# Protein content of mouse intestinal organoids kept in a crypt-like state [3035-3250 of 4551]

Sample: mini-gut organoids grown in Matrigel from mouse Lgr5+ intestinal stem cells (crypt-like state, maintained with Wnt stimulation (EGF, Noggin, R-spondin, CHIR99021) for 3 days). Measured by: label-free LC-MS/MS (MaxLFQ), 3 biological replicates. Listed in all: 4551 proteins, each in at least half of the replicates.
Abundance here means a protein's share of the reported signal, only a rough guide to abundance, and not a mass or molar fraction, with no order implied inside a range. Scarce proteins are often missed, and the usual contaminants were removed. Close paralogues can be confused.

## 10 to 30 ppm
- Abr (Active breakpoint cluster region-related protein)
- Acp5 (Tartrate-resistant acid phosphatase type 5)
- Acyp1 (Acylphosphatase-1)
- Adprh (ADP-ribosylhydrolase ARH1)
- Agap3 (Arf-GAP with GTPase, ANK repeat and PH domain-containing protein 3)
- Agpat1 (1-acyl-sn-glycerol-3-phosphate acyltransferase alpha)
- Agpat5 (1-acyl-sn-glycerol-3-phosphate acyltransferase epsilon)
- Ahcyl2 (Putative adenosylhomocysteinase 3)
- Alg11 (GDP-Man:Man(3)GlcNAc(2)-PP-Dol alpha-1,2-mannosyltransferase)
- Alg8 (Dolichyl pyrophosphate Glc1Man9GlcNAc2 alpha-1,3-glucosyltransferase)
- Alg9 (Alpha-1,2-mannosyltransferase ALG9)
- Ankrd17 (Ankyrin repeat domain-containing protein 17)
- Ano6 (Anoctamin-6)
- Anxa8 (Annexin A8)
- Ap3s1 (AP-3 complex subunit sigma-1)
- Arfgap1 (ADP-ribosylation factor GTPase-activating protein 1)
- Arhgef7 (Rho guanine nucleotide exchange factor 7)
- Arrb1 (Beta-arrestin-1)
- Asf1a (Histone chaperone ASF1A)
- Aspscr1 (Tether containing UBX domain for GLUT4)
- Atp6v1f (V-type proton ATPase subunit F)
- Bcap29 (B-cell receptor-associated protein 29)
- Bnip1 (Vesicle transport protein SEC20)
- Bola2 (BolA-like protein 2)
- Bpnt2 (Golgi-resident adenosine 3',5'-bisphosphate 3'-phosphatase)
- C1galt1 (Glycoprotein-N-acetylgalactosamine 3-beta-galactosyltransferase 1)
- Ca9 (Carbonic anhydrase 9)
- Ccdc6 (Coiled-coil domain-containing protein 6)
- Ccdc86 (Coiled-coil domain-containing protein 86)
- Ccnk (Cyclin-K)
- Ccs (Copper chaperone for superoxide dismutase)
- Cd38 (ADP-ribosyl cyclase/cyclic ADP-ribose hydrolase 1)
- Cd82 (CD82 antigen)
- Cdhr2 (Cadherin-related family member 2)
- Cep55 (Centrosomal protein of 55 kDa)
- Cggbp1 (CGG triplet repeat-binding protein 1)
- Cgref1 (Cell growth regulator with EF hand domain protein 1)
- Chaf1b (Chromatin assembly factor 1 subunit B)
- Cldn2 (Claudin-2)
- Clns1a (Methylosome subunit pICln)
- Cnnm4 (Metal transporter CNNM4)
- Cog4 (Conserved oligomeric Golgi complex subunit 4)
- Cog5 (Conserved oligomeric Golgi complex subunit 5)
- Coq4 (Ubiquinone biosynthesis protein COQ4 homolog, mitochondrial)
- Cttnbp2nl (CTTNBP2 N-terminal-like protein)
- Cwc27 (Spliceosome-associated protein CWC27 homolog)
- Cyba (Cytochrome b-245 light chain)
- Cybc1 (Cytochrome b-245 chaperone 1)
- Czib (CXXC motif containing zinc binding protein)
- Dcp1a (mRNA-decapping enzyme 1A)
- Ddah1 (N(G),N(G)-dimethylarginine dimethylaminohydrolase 1)
- Degs1 (Sphingolipid delta(4)-desaturase DES1)
- Derl2 (Derlin-2)
- Dhx29 (ATP-dependent RNA helicase DHX29)
- Dnah17 (Dynein axonemal heavy chain 17)
- Dnph1 (5-hydroxymethyl-dUMP N-hydrolase)
- Elf3 (ETS-related transcription factor Elf-3)
- Eloa (Elongin-A)
- Erlin1 (Erlin-1)
- Esf1 (ESF1 homolog)
- Exoc3 (Exocyst complex component 3)
- Exoc8 (Exocyst complex component 8)
- Exosc1 (Exosome complex component CSL4)
- Exosc3 (Exosome complex component RRP40)
- Faf1 (FAS-associated factor 1)
- Fam136a (Protein FAM136A)
- Fam3b (Protein FAM3B)
- Fam83b (Protein FAM83B)
- Fbxw11 (F-box/WD repeat-containing protein 11)
- Fcsk (L-fucose kinase)
- Fkbp15 (FK506-binding protein 15)
- Fndc3a (Fibronectin type-III domain-containing protein 3A)
- Frg1 (Protein FRG1)
- Fxr2 (RNA-binding protein FXR2)
- Gabpa (GA-binding protein alpha chain)
- Gata4 (Transcription factor GATA-4)
- Gid8 (Glucose-induced degradation protein 8 homolog)
- Gnl1 (Guanine nucleotide-binding protein-like 1)
- Golph3l (Golgi phosphoprotein 3-like)
- Gtf2e2 (General transcription factor IIE subunit 2)
- Hdhd5 (Haloacid dehalogenase-like hydrolase domain-containing 5)
- Hid1 (Protein HID1)
- Hnf4a (Hepatocyte nuclear factor 4-alpha)
- Hnf4g (Hepatocyte nuclear factor 4-gamma)
- Impa2 (Inositol monophosphatase 2)
- Impdh1 (Inosine-5'-monophosphate dehydrogenase 1)
- Ints5 (Integrator complex subunit 5)
- Ints9 (Integrator complex subunit 9)
- Itm2b (Integral membrane protein 2B)
- Kat7 (Histone acetyltransferase KAT7)
- Kif15 (Kinesin-like protein KIF15)
- Klk1 (Kallikrein-1)
- Ldlr (Low-density lipoprotein receptor)
- Lrrfip2 (Leucine-rich repeat flightless-interacting protein 2)
- Lsg1 (Large subunit GTPase 1 homolog)
- Lsm12 (Protein LSM12)
- Maea (E3 ubiquitin-protein transferase MAEA)
- Man1a2 (Mannosyl-oligosaccharide 1,2-alpha-mannosidase IB)
- Mapk14 (Mitogen-activated protein kinase 14)
- Mapk9 (Mitogen-activated protein kinase 9)
- Mbd2 (Methyl-CpG-binding domain protein 2)
- Mcmbp (Mini-chromosome maintenance complex-binding protein)
- Micos13 (MICOS complex subunit MIC13)
- Mlycd (Malonyl-CoA decarboxylase, mitochondrial)
- Mon2 (Protein MON2 homolog)
- Mpi (Mannose-6-phosphate isomerase)
- Mpp7 (MAGUK p55 subfamily member 7)
- Mrpl33 (Large ribosomal subunit protein bL33m)
- Mrpl57 (Large ribosomal subunit protein mL63)
- Mrps28 (Small ribosomal subunit protein bS1m)
- Mrps33 (Small ribosomal subunit protein mS33)
- Mtif2 (Translation initiation factor IF-2, mitochondrial)
- Mtor (Serine/threonine-protein kinase mTOR)
- Mycbp2 (E3 ubiquitin-protein ligase MYCBP2)
- Naa35 (N-alpha-acetyltransferase 35, NatC auxiliary subunit)
- Naa40 (N-alpha-acetyltransferase 40)
- Nagk (N-acetyl-D-glucosamine kinase)
- Nedd8 (Ubiquitin-like protein NEDD8)
- Nelfa (Negative elongation factor A)
- Nelfcd (Negative elongation factor D)
- Nelfe (Negative elongation factor E)
- Ngdn (Neuroguidin)
- Nhsl3 (NHS-like protein 3)
- Nol7 (U3 small nucleolar RNA-associated protein NOL7)
- Nop53 (Ribosome biogenesis protein NOP53)
- Nr3c1 (Glucocorticoid receptor)
- Ntmt1 (N-terminal Xaa-Pro-Lys N-methyltransferase 1)
- Ogfr (Opioid growth factor receptor)
- Osbpl3 (Oxysterol-binding protein-related protein 3)
- Paip1 (Polyadenylate-binding protein-interacting protein 1)
- Pfdn6 (Prefoldin subunit 6)
- Pgs1 (CDP-diacylglycerol--glycerol-3-phosphate 3-phosphatidyltransferase, mitochondrial)
- Pik3r1 (Phosphatidylinositol 3-kinase regulatory subunit alpha)
- Plk1 (Serine/threonine-protein kinase PLK1)
- Plpp2 (Phospholipid phosphatase 2)
- Polr1e (DNA-directed RNA polymerase I subunit RPA49)
- Ppfibp2 (Liprin-beta-2)
- Ppie (Peptidyl-prolyl cis-trans isomerase E)
- Ppil2 (RING-type E3 ubiquitin-protein ligase PPIL2)
- Ppp1r10 (Serine/threonine-protein phosphatase 1 regulatory subunit 10)
- Ppp1r14b (Protein phosphatase 1 regulatory subunit 14B)
- Ppp2cb (Serine/threonine-protein phosphatase 2A catalytic subunit beta isoform)
- Prkg2 (cGMP-dependent protein kinase 2)
- Prodh (Proline dehydrogenase 1, mitochondrial)
- Psmb10 (Proteasome subunit beta type-10)
- Ptgr2 (Prostaglandin reductase 2)
- Ptpn6 (Tyrosine-protein phosphatase non-receptor type 6)
- Ptprk (Receptor-type tyrosine-protein phosphatase kappa)
- Pus10 (tRNA pseudouridine synthase Pus10)
- Pusl1 (tRNA pseudouridine synthase-like 1)
- Pycr1 (Pyrroline-5-carboxylate reductase 1, mitochondrial)
- Rab9a (Ras-related protein Rab-9A)
- Rad23a (UV excision repair protein RAD23 homolog A)
- Ralgapb (Ral GTPase-activating protein subunit beta)
- Rbm27 (RNA-binding protein 27)
- Rbm34 (RNA-binding protein 34)
- Rbm42 (RNA-binding protein 42)
- Rcor1/Rcor3 (REST corepressor 1)
- Rexo2 (Oligoribonuclease, mitochondrial)
- Rfx1 (MHC class II regulatory factor RFX1)
- Rheb (GTP-binding protein Rheb)
- Rnf40 (E3 ubiquitin-protein ligase BRE1B)
- Rrm2 (Ribonucleoside-diphosphate reductase subunit M2)
- Rrp15 (RRP15-like protein)
- Rtf2 (Replication termination factor 2)
- S100g (Protein S100-G)
- Sbno1 (Protein strawberry notch homolog 1)
- Sdf2 (Stromal cell-derived factor 2)
- Sdsl (Serine dehydratase-like)
- Sec61g (Protein transport protein Sec61 subunit gamma)
- Selenof (Selenoprotein F)
- Senp3 (Sentrin-specific protease 3)
- Sephs2 (Selenide, water dikinase 2)
- Slc35b2 (Adenosine 3'-phospho 5'-phosphosulfate transporter 1)
- Slc35c1 (GDP-fucose transporter 1)
- Slc38a1 (Sodium-coupled neutral amino acid symporter 1)
- Slc38a2 (Sodium-coupled neutral amino acid symporter 2)
- Slc39a11 (Zinc transporter ZIP11)
- Smpdl3b (Acid sphingomyelinase-like phosphodiesterase 3b)
- Smyd5 (Protein-lysine N-trimethyltransferase SMYD5)
- Snx27 (Sorting nexin-27)
- Snx7 (Sorting nexin-7)
- Spag9 (C-Jun-amino-terminal kinase-interacting protein 4)
- Sphk2 (Sphingosine kinase 2)
- Srp9 (Signal recognition particle 9 kDa protein)
- Strip1 (Striatin-interacting protein 1)
- Strn4 (Striatin-4)
- Thyn1 (Thymocyte nuclear protein 1)
- Tm7sf2 (Delta(14)-sterol reductase TM7SF2)
- Tmem208 (Transmembrane protein 208)
- Tnpo2 (Transportin-2)
- Tomm6 (Mitochondrial import receptor subunit TOM6 homolog)
- Tp53bp1 (TP53-binding protein 1)
- Trappc5 (Trafficking protein particle complex subunit 5)
- Tspan15 (Tetraspanin-15)
- Ttf1 (Transcription termination factor 1)
- Tuft1 (Tuftelin)
- Twf2 (Twinfilin-2)
- Ube4a (Ubiquitin conjugation factor E4 A)
- Usp24 (Ubiquitin carboxyl-terminal hydrolase 24)
- Usp3 (Ubiquitin carboxyl-terminal hydrolase 3)
- Utp25 (U3 small nucleolar RNA-associated protein 25 homolog)
- Vamp7 (Vesicle-associated membrane protein 7)
- Vezt (Vezatin)
- Washc5 (WASH complex subunit 5)
- Wdfy1 (WD repeat and FYVE domain-containing protein 1)
- Wdr4 (tRNA (guanine-N(7)-)-methyltransferase non-catalytic subunit WDR4)
- Wdr55 (WD repeat-containing protein 55)
- Wiz (Protein Wiz)
- Wrnip1 (ATPase WRNIP1)
- Wtap (Pre-mRNA-splicing regulator WTAP)
- Xdh (Xanthine dehydrogenase/oxidase)
- Xrn1 (5'-3' exoribonuclease 1)
- Yy1 (Transcriptional repressor protein YY1)
- Znf622 (Cytoplasmic 60S subunit biogenesis factor ZNF622)
- Znrd2 (Protein ZNRD2)